Pseudomonas aeruginosa PA5428 (Probable transcriptional regulator)

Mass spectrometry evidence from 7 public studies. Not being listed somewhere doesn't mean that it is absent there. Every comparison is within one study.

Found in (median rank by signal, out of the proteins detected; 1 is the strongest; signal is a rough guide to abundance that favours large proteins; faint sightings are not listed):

• cultured cells (Pseudomonas aeruginosa with Pseudomonas phage WCHPA-P1); rank 880 of 3400 (1 study)
• cultured cells; rank 1900 of 3500 (6 studies, 1100 to 2400)
• cultured cells (Pseudomonas aeruginosa with Pseudomonas phage phiKZ); rank 2000 of 3300 (1 study)